Title: Mus musculus Gm43738 Predicted gene 43738

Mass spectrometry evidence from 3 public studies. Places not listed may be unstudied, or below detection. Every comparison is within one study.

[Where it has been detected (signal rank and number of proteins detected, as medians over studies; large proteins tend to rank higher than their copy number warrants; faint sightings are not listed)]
B cells	rank 2200 of 7500 (1 study)
Th17 cells	rank 3900 of 6000 (1 study)

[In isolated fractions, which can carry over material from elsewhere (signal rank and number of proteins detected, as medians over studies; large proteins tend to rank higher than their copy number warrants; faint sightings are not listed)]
striatum, synaptosomes	rank 2000 of 7800 (1 study)

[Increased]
splenic CD23+ B cells from mice, purified and stimulated in vitro; TLR9 ligand added vs none, in wild-type B cells stimulated with anti-IgM and anti-CD40: 1.7× (n=4)
splenic CD23+ B cells from mice, purified and stimulated in vitro; TLR9 ligand added vs none, in Rock1 knockout B cells stimulated with anti-IgM and anti-CD40: 1.6× (n=4)